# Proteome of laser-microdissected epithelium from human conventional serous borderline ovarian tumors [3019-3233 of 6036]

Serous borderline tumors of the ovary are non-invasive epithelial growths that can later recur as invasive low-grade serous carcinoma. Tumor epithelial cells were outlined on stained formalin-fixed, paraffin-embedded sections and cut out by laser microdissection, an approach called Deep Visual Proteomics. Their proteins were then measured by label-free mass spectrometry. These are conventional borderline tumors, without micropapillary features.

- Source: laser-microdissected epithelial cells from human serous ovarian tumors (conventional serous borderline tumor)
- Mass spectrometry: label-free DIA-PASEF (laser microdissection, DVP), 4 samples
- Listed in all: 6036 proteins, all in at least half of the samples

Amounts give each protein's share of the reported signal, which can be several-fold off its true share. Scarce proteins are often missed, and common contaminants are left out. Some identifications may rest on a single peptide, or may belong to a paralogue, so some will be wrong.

| Rank | Gene | Description | Share (ppm) | Detected in |
| --- | --- | --- | --- | --- |
| 3019 | WDR37 | WD repeat-containing protein 37 | 30 | 4/4 |
| 3020 | GPR39 | G-protein coupled receptor 39 | 30 | 4/4 |
| 3021 | UBXN7 | UBX domain-containing protein 7 | 30 | 4/4 |
| 3022 | PRPF38B | Pre-mRNA-splicing factor 38B | 30 | 4/4 |
| 3023 | CYB5R2 | NADH-cytochrome b5 reductase 2 | 30 | 4/4 |
| 3024 | CCDC187 | Coiled-coil domain-containing protein 187 | 30 | 4/4 |
| 3025 | ZNF713 | Zinc finger protein 713 | 30 | 4/4 |
| 3026 | G3BP2 | Ras GTPase-activating protein-binding protein 2 | 30 | 4/4 |
| 3027 | KCMF1 | E3 ubiquitin-protein ligase KCMF1 | 30 | 4/4 |
| 3028 | UBE3A | Ubiquitin-protein ligase E3A | 30 | 4/4 |
| 3029 | EML3 | Echinoderm microtubule-associated protein-like 3 | 30 | 4/4 |
| 3030 | KCTD1 | BTB/POZ domain-containing protein KCTD1 | 30 | 4/4 |
| 3031 | TPD52 | Tumor protein D52 | 30 | 4/4 |
| 3032 | TIMM13 | Mitochondrial import inner membrane translocase subunit Tim13 | 30 | 4/4 |
| 3033 | ATL2 | Atlastin-2 | 30 | 4/4 |
| 3034 | UTP11 | Probable U3 small nucleolar RNA-associated protein 11 | 30 | 4/4 |
| 3035 | IGHM | Immunoglobulin heavy constant mu | 30 | 4/4 |
| 3036 | RSF1 | Remodeling and spacing factor 1 | 30 | 4/4 |
| 3037 | PTPRK | Receptor-type tyrosine-protein phosphatase kappa | 30 | 4/4 |
| 3038 | CMTR1 | Cap-specific mRNA (nucleoside-2'-O-)-methyltransferase 1 | 30 | 4/4 |
| 3039 | YIPF6 | Protein YIPF6 | 30 | 4/4 |
| 3040 | MRPL41 | Large ribosomal subunit protein mL41 | 30 | 4/4 |
| 3041 | CLUH | Clustered mitochondria protein homolog | 30 | 4/4 |
| 3042 | TRAPPC1 | Trafficking protein particle complex subunit 1 | 30 | 4/4 |
| 3043 | SURF4 | Surfeit locus protein 4 | 30 | 4/4 |
| 3044 | IRF2BP1 | Interferon regulatory factor 2-binding protein 1 | 29 | 4/4 |
| 3045 | SLK | STE20-like serine/threonine-protein kinase | 29 | 4/4 |
| 3046 | NTHL1 | Endonuclease III-like protein 1 | 29 | 4/4 |
| 3047 | PPP1R1B | Protein phosphatase 1 regulatory subunit 1B | 29 | 4/4 |
| 3048 | TRIP11 | Thyroid receptor-interacting protein 11 | 29 | 4/4 |
| 3049 | TMEM192 | Transmembrane protein 192 | 29 | 4/4 |
| 3050 | MRPL57 | Large ribosomal subunit protein mL63 | 29 | 4/4 |
| 3051 | FKBP10 | Peptidyl-prolyl cis-trans isomerase FKBP10 | 29 | 4/4 |
| 3052 | TUBGCP3 | Gamma-tubulin complex component 3 | 29 | 4/4 |
| 3053 | RTN1 | Reticulon-1 | 29 | 4/4 |
| 3054 | NACC1 | Nucleus accumbens-associated protein 1 | 29 | 4/4 |
| 3055 | ACP2 | Lysosomal acid phosphatase | 29 | 4/4 |
| 3056 | PLCD3 | 1-phosphatidylinositol 4,5-bisphosphate phosphodiesterase delta-3 | 29 | 4/4 |
| 3057 | GTF2A2 | Transcription initiation factor IIA subunit 2 | 29 | 4/4 |
| 3058 | GCDH | Glutaryl-CoA dehydrogenase, mitochondrial | 29 | 4/4 |
| 3059 | MSLN | Mesothelin | 29 | 4/4 |
| 3060 | MTOR | Serine/threonine-protein kinase mTOR | 29 | 4/4 |
| 3061 | NAB1 | NGFI-A-binding protein 1 | 29 | 4/4 |
| 3062 | CFAP52 | Cilia- and flagella-associated protein 52 | 29 | 4/4 |
| 3063 | WIPI2 | WD repeat domain phosphoinositide-interacting protein 2 | 29 | 4/4 |
| 3064 | FBXW9 | F-box/WD repeat-containing protein 9 | 29 | 4/4 |
| 3065 | LRRC57 | Leucine-rich repeat-containing protein 57 | 29 | 4/4 |
| 3066 | TSR1 | Pre-rRNA-processing protein TSR1 homolog | 29 | 4/4 |
| 3067 | BTF3 | Transcription factor BTF3 | 29 | 4/4 |
| 3068 | GTF3C5 | General transcription factor 3C polypeptide 5 | 29 | 4/4 |
| 3069 | ZNHIT2 | Zinc finger HIT domain-containing protein 2 | 29 | 4/4 |
| 3070 | TRIM24 | Transcription intermediary factor 1-alpha | 29 | 4/4 |
| 3071 | MTIF2 | Translation initiation factor IF-2, mitochondrial | 29 | 4/4 |
| 3072 | HSDL1 | Inactive hydroxysteroid dehydrogenase-like protein 1 | 29 | 4/4 |
| 3073 | AAMDC | Mth938 domain-containing protein | 29 | 4/4 |
| 3074 | DENND2D | DENN domain-containing protein 2D | 29 | 4/4 |
| 3075 | RHOC | Rho-related GTP-binding protein RhoC | 29 | 4/4 |
| 3076 | IFT74 | Intraflagellar transport protein 74 homolog | 29 | 4/4 |
| 3077 | SLC27A3 | Long-chain fatty acid transport protein 3 | 29 | 4/4 |
| 3078 | GGA2 | ADP-ribosylation factor-binding protein GGA2 | 29 | 4/4 |
| 3079 | PTK2 | Focal adhesion kinase 1 | 29 | 4/4 |
| 3080 | TM9SF1 | Transmembrane 9 superfamily member 1 | 29 | 4/4 |
| 3081 | SPART | Spartin | 29 | 4/4 |
| 3082 | TIMM29 | Mitochondrial import inner membrane translocase subunit Tim29 | 29 | 4/4 |
| 3083 | ZNF622 | Cytoplasmic 60S subunit biogenesis factor ZNF622 | 29 | 4/4 |
| 3084 | FBXL8 | F-box/LRR-repeat protein 8 | 29 | 4/4 |
| 3085 | ACSF2 | Medium-chain acyl-CoA ligase ACSF2, mitochondrial | 29 | 4/4 |
| 3086 | TOMM40 | Mitochondrial import receptor subunit TOM40 homolog | 29 | 4/4 |
| 3087 | ARID1B | AT-rich interactive domain-containing protein 1B | 29 | 4/4 |
| 3088 | NELFA | Negative elongation factor A | 29 | 4/4 |
| 3089 | DCTPP1 | dCTP pyrophosphatase 1 | 29 | 4/4 |
| 3090 | PALLD | Palladin | 29 | 4/4 |
| 3091 | ERBB2 | Receptor tyrosine-protein kinase erbB-2 | 29 | 4/4 |
| 3092 | JUND | Transcription factor JunD | 29 | 4/4 |
| 3093 | EXOC3 | Exocyst complex component 3 | 29 | 4/4 |
| 3094 | TMUB1 | Transmembrane and ubiquitin-like domain-containing protein 1 | 29 | 4/4 |
| 3095 | IGKV1-5 | Immunoglobulin kappa variable 1-5 | 29 | 3/4 |
| 3096 | LNPEP | Leucyl-cystinyl aminopeptidase | 29 | 4/4 |
| 3097 | DRG2 | Developmentally-regulated GTP-binding protein 2 | 29 | 4/4 |
| 3098 | NOP53 | Ribosome biogenesis protein NOP53 | 29 | 4/4 |
| 3099 | FTO | Alpha-ketoglutarate-dependent dioxygenase FTO | 29 | 4/4 |
| 3100 | RAB3GAP1 | Rab3 GTPase-activating protein catalytic subunit | 29 | 4/4 |
| 3101 | MAP1B | Microtubule-associated protein 1B | 29 | 4/4 |
| 3102 | CPD | Carboxypeptidase D | 29 | 4/4 |
| 3103 | NLRP2 | NACHT, LRR and PYD domains-containing protein 2 | 29 | 4/4 |
| 3104 | PDCL3 | Phosducin-like protein 3 | 29 | 4/4 |
| 3105 | PAX8 | Paired box protein Pax-8 | 29 | 4/4 |
| 3106 | THOC3 | THO complex subunit 3 | 29 | 4/4 |
| 3107 | PARD6B | Partitioning defective 6 homolog beta | 29 | 4/4 |
| 3108 | INTS5 | Integrator complex subunit 5 | 29 | 4/4 |
| 3109 | ABCF3 | ATP-binding cassette sub-family F member 3 | 29 | 4/4 |
| 3110 | EPHB4 | Ephrin type-B receptor 4 | 29 | 4/4 |
| 3111 | TRIP6 | Thyroid receptor-interacting protein 6 | 28 | 4/4 |
| 3112 | ACTR1A | Alpha-centractin | 28 | 4/4 |
| 3113 | ACAD11 | Acyl-CoA dehydrogenase family member 11 | 28 | 4/4 |
| 3114 | FXR2 | RNA-binding protein FXR2 | 28 | 4/4 |
| 3115 | SNAP29 | Synaptosomal-associated protein 29 | 28 | 4/4 |
| 3116 | C1orf87 | Uncharacterized protein C1orf87 | 28 | 4/4 |
| 3117 | STX18 | Syntaxin-18 | 28 | 4/4 |
| 3118 | HMOX2 | Heme oxygenase 2 | 28 | 4/4 |
| 3119 | MINPP1 | Multiple inositol polyphosphate phosphatase 1 | 28 | 4/4 |
| 3120 | MPHOSPH10 | U3 small nucleolar ribonucleoprotein protein MPP10 | 28 | 4/4 |
| 3121 | SLC30A9 | Proton-coupled zinc antiporter SLC30A9, mitochondrial | 28 | 4/4 |
| 3122 | GTF3C3 | General transcription factor 3C polypeptide 3 | 28 | 4/4 |
| 3123 | ALOX5 | Polyunsaturated fatty acid 5-lipoxygenase | 28 | 4/4 |
| 3124 | CA13 | Carbonic anhydrase 13 | 28 | 4/4 |
| 3125 | SCRN2 | Secernin-2 | 28 | 4/4 |
| 3126 | CCDC8 | Coiled-coil domain-containing protein 8 | 28 | 4/4 |
| 3127 | FGA | Fibrinogen alpha chain | 28 | 4/4 |
| 3128 | PPP1R8 | Nuclear inhibitor of protein phosphatase 1 | 28 | 4/4 |
| 3129 | MTARC2 | Mitochondrial amidoxime reducing component 2 | 28 | 4/4 |
| 3130 | RGS10 | Regulator of G-protein signaling 10 | 28 | 4/4 |
| 3131 | ODF2 | Outer dense fiber protein 2 | 28 | 4/4 |
| 3132 | MRPL13 | Large ribosomal subunit protein uL13m | 28 | 4/4 |
| 3133 | SH3PXD2B | SH3 and PX domain-containing protein 2B | 28 | 4/4 |
| 3134 | RBM5 | RNA-binding protein 5 | 28 | 4/4 |
| 3135 | PPP1CC | Serine/threonine-protein phosphatase PP1-gamma catalytic subunit | 28 | 4/4 |
| 3136 | LENG9 | Leukocyte receptor cluster member 9 | 28 | 4/4 |
| 3137 | SNX1 | Sorting nexin-1 | 28 | 4/4 |
| 3138 | CST3 | Cystatin-C | 28 | 4/4 |
| 3139 | MCMBP | Mini-chromosome maintenance complex-binding protein | 28 | 4/4 |
| 3140 | TEP1 | Telomerase protein component 1 | 28 | 4/4 |
| 3141 | LAMA3 | Laminin subunit alpha-3 | 28 | 4/4 |
| 3142 | FYTTD1 | UAP56-interacting factor | 28 | 4/4 |
| 3143 | STRBP | Spermatid perinuclear RNA-binding protein | 28 | 4/4 |
| 3144 | C3orf38 | Uncharacterized protein C3orf38 | 28 | 4/4 |
| 3145 | IFT57 | Intraflagellar transport protein 57 homolog | 28 | 4/4 |
| 3146 | TRPT1 | tRNA 2'-phosphotransferase 1 | 28 | 4/4 |
| 3147 | PPP1R10 | Serine/threonine-protein phosphatase 1 regulatory subunit 10 | 28 | 4/4 |
| 3148 | PIGK | GPI-anchor transamidase | 28 | 4/4 |
| 3149 | ARFGEF1 | Brefeldin A-inhibited guanine nucleotide-exchange protein 1 | 28 | 4/4 |
| 3150 | AARS2 | Alanine--tRNA ligase, mitochondrial | 28 | 4/4 |
| 3151 | EMILIN1 | EMILIN-1 | 28 | 3/4 |
| 3152 | LPIN1 | Phosphatidate phosphatase LPIN1 | 28 | 4/4 |
| 3153 | PTPRA | Receptor-type tyrosine-protein phosphatase alpha | 28 | 4/4 |
| 3154 | BPTF | Nucleosome-remodeling factor subunit BPTF | 28 | 4/4 |
| 3155 | DCAF12L1 | DDB1- and CUL4-associated factor 12-like protein 1 | 28 | 4/4 |
| 3156 | VKORC1L1 | Vitamin K epoxide reductase complex subunit 1-like protein 1 | 28 | 4/4 |
| 3157 | PNPLA6 | Patatin-like phospholipase domain-containing protein 6 | 28 | 4/4 |
| 3158 | SEC13 | Protein SEC13 homolog | 28 | 4/4 |
| 3159 | MAP3K19 | Mitogen-activated protein kinase kinase kinase 19 | 28 | 4/4 |
| 3160 | VPS33A | Vacuolar protein sorting-associated protein 33A | 28 | 4/4 |
| 3161 | GET1 | Guided entry of tail-anchored proteins factor 1 | 28 | 4/4 |
| 3162 | WNK1 | Serine/threonine-protein kinase WNK1 | 28 | 4/4 |
| 3163 | UBE4A | Ubiquitin conjugation factor E4 A | 28 | 4/4 |
| 3164 | ZHX2 | Zinc fingers and homeoboxes protein 2 | 28 | 4/4 |
| 3165 | TIMM10 | Mitochondrial import inner membrane translocase subunit Tim10 | 28 | 4/4 |
| 3166 | LSP1 | Lymphocyte-specific protein 1 | 28 | 4/4 |
| 3167 | MEMO1 | Protein MEMO1 | 28 | 4/4 |
| 3168 | ARL6IP6 | ADP-ribosylation factor-like protein 6-interacting protein 6 | 28 | 4/4 |
| 3169 | TSSC4 | U5 small nuclear ribonucleoprotein TSSC4 | 28 | 4/4 |
| 3170 | NKRF | NF-kappa-B-repressing factor | 28 | 4/4 |
| 3171 | APOA4 | Apolipoprotein A-IV | 27 | 4/4 |
| 3172 | ARAP1 | Arf-GAP with Rho-GAP domain, ANK repeat and PH domain-containing protein 1 | 27 | 4/4 |
| 3173 | NCOR2 | Nuclear receptor corepressor 2 | 27 | 4/4 |
| 3174 | MT-ATP6 | ATP synthase F(0) complex subunit a | 27 | 4/4 |
| 3175 | NUP188 | Nucleoporin NUP188 | 27 | 4/4 |
| 3176 | ZMYM2 | Zinc finger MYM-type protein 2 | 27 | 4/4 |
| 3177 | AFAP1L2 | Actin filament-associated protein 1-like 2 | 27 | 4/4 |
| 3178 | USE1 | Vesicle transport protein USE1 | 27 | 4/4 |
| 3179 | DHX38 | Pre-mRNA-splicing factor ATP-dependent RNA helicase PRP16 | 27 | 4/4 |
| 3180 | PARP9 | Protein mono-ADP-ribosyltransferase PARP9 | 27 | 4/4 |
| 3181 | ACSS2 | Acetyl-coenzyme A synthetase, cytoplasmic | 27 | 4/4 |
| 3182 | SCAF8 | SR-related and CTD-associated factor 8 | 27 | 4/4 |
| 3183 | COG2 | Conserved oligomeric Golgi complex subunit 2 | 27 | 4/4 |
| 3184 | IFT52 | Intraflagellar transport protein 52 homolog | 27 | 4/4 |
| 3185 | ZC3H11A | Zinc finger CCCH domain-containing protein 11A | 27 | 4/4 |
| 3186 | PPP1R2 | Protein phosphatase inhibitor 2 | 27 | 4/4 |
| 3187 | ROCK1 | Rho-associated protein kinase 1 | 27 | 4/4 |
| 3188 | SEC24A | Protein transport protein Sec24A | 27 | 4/4 |
| 3189 | POGLUT3 | Protein O-glucosyltransferase 3 | 27 | 4/4 |
| 3190 | NT5E | 5'-nucleotidase | 27 | 4/4 |
| 3191 | VAC14 | Protein VAC14 homolog | 27 | 4/4 |
| 3192 | RBPMS | RNA-binding protein with multiple splicing | 27 | 4/4 |
| 3193 | COL14A1 | Collagen alpha-1(XIV) chain | 27 | 4/4 |
| 3194 | FHIP2A | FHF complex subunit HOOK interacting protein 2A | 27 | 4/4 |
| 3195 | EP400 | E1A-binding protein p400 | 27 | 4/4 |
| 3196 | GCC2 | GRIP and coiled-coil domain-containing protein 2 | 27 | 4/4 |
| 3197 | PATL1 | Protein PAT1 homolog 1 | 27 | 4/4 |
| 3198 | DNAAF10 | Dynein axonemal assembly factor 10 | 27 | 4/4 |
| 3199 | MSH3 | DNA mismatch repair protein Msh3 | 27 | 4/4 |
| 3200 | ELP3 | Elongator complex protein 3 | 27 | 4/4 |
| 3201 | SMARCD1 | SWI/SNF-related matrix-associated actin-dependent regulator of chromatin subfamily D member 1 | 27 | 4/4 |
| 3202 | RRP15 | RRP15-like protein | 27 | 4/4 |
| 3203 | POLR3A | DNA-directed RNA polymerase III subunit RPC1 | 27 | 4/4 |
| 3204 | UBAC2 | Ubiquitin-associated domain-containing protein 2 | 27 | 4/4 |
| 3205 | TRIM56 | E3 ubiquitin-protein ligase TRIM56 | 27 | 4/4 |
| 3206 | ABRAXAS2 | BRISC complex subunit Abraxas 2 | 27 | 4/4 |
| 3207 | CCDC12 | Coiled-coil domain-containing protein 12 | 27 | 4/4 |
| 3208 | HDAC6 | Protein deacetylase HDAC6 | 27 | 4/4 |
| 3209 | MNDA | Myeloid cell nuclear differentiation antigen | 27 | 4/4 |
| 3210 | KRI1 | Protein KRI1 homolog | 27 | 4/4 |
| 3211 | SPTBN4 | Spectrin beta chain, non-erythrocytic 4 | 27 | 4/4 |
| 3212 | NLN | Neurolysin, mitochondrial | 27 | 4/4 |
| 3213 | ERF | ETS domain-containing transcription factor ERF | 27 | 4/4 |
| 3214 | RBMS1 | RNA-binding motif, single-stranded-interacting protein 1 | 27 | 4/4 |
| 3215 | EXOSC2 | Exosome complex component RRP4 | 27 | 4/4 |
| 3216 | STARD3NL | STARD3 N-terminal-like protein | 27 | 4/4 |
| 3217 | NDRG1 | Protein NDRG1 | 27 | 4/4 |
| 3218 | RNPS1 | RNA-binding protein with serine-rich domain 1 | 27 | 4/4 |
| 3219 | KDM4B | Lysine-specific demethylase 4B | 27 | 4/4 |
| 3220 | PLEKHA5 | Pleckstrin homology domain-containing family A member 5 | 27 | 4/4 |
| 3221 | UNC119B | Protein unc-119 homolog B | 27 | 4/4 |
| 3222 | PSAT1 | Phosphoserine aminotransferase | 27 | 4/4 |
| 3223 | VPS51 | Vacuolar protein sorting-associated protein 51 homolog | 27 | 4/4 |
| 3224 | EIF4G3 | Eukaryotic translation initiation factor 4 gamma 3 | 27 | 4/4 |
| 3225 | GRB7 | Growth factor receptor-bound protein 7 | 27 | 4/4 |
| 3226 | PKN1 | Serine/threonine-protein kinase N1 | 27 | 4/4 |
| 3227 | SPATA6 | Spermatogenesis-associated protein 6 | 27 | 4/4 |
| 3228 | NMNAT1 | Nicotinamide/nicotinic acid mononucleotide adenylyltransferase 1 | 27 | 4/4 |
| 3229 | GOLGA2 | Golgin subfamily A member 2 | 27 | 4/4 |
| 3230 | HSPB8 | Heat shock protein beta-8 | 27 | 4/4 |
| 3231 | GOSR1 | Golgi SNAP receptor complex member 1 | 27 | 4/4 |
| 3232 | CD151 | CD151 antigen | 27 | 4/4 |
| 3233 | HOOK2 | Protein Hook homolog 2 | 27 | 4/4 |